# Equus caballus LOC102150222 (Ubiquitin conjugating enzyme E2 N)

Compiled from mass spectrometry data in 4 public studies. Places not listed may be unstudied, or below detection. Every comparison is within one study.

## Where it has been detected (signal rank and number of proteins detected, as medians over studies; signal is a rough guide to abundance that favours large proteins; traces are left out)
endometrium [#140 of 2000 (1 study)]
yolk sac fluid [#330 of 660 (1 study)]
left atrium [#920 of 2800 (2 studies, 850 to 990)]
right atrium [#1000 of 3000 (1 study)]
left ventricle [#1100 of 2700 (1 study)]